Pseudomonas aeruginosa tilS – tRNA(Ile)-lysidine synthase

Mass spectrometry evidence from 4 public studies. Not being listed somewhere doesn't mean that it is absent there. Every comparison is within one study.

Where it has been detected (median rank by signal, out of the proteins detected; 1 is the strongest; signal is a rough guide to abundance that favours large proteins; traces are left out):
cultured cells; no. 1800 of 2800 (3 studies, 1600 to 2100)
cultured cells (Pseudomonas aeruginosa with Pseudomonas phage WCHPA-P1); no. 2100 of 3400 (1 study)
cultured cells (Pseudomonas aeruginosa with Pseudomonas phage phiKZ); no. 2200 of 3300 (1 study)

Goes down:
Pseudomonas aeruginosa cultured in LB medium to early stationary phase | oxaborole-resistant mutant 5 vs wild type | 1.8× (n=4)
Pseudomonas aeruginosa cultured in LB medium to early stationary phase | oxaborole-resistant mutant 7 vs wild type | 1.5× (n=4)
Pseudomonas aeruginosa cultured in LB medium to early stationary phase | oxaborole-resistant mutant 10 vs wild type | 1.9× (n=4)